# Phosphoenolpyruvate carboxylase (PF3D7_1426700) in Plasmodium falciparum

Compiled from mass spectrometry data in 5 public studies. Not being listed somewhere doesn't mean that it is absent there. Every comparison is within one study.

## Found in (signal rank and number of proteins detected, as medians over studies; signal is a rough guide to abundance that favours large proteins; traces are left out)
  stage V gametocytes; #520 of 2300 (1 study)
  cultured cells; #740 of 3800 (2 studies, 400 to 1100)
  asexual blood stage (Plasmodium falciparum with Homo sapiens); #1200 of 5900 (1 study)
  gametocytes; #1300 of 4300 (1 study)
  cultured cells (Plasmodium falciparum with Homo sapiens); #1200 of 2600 (1 study)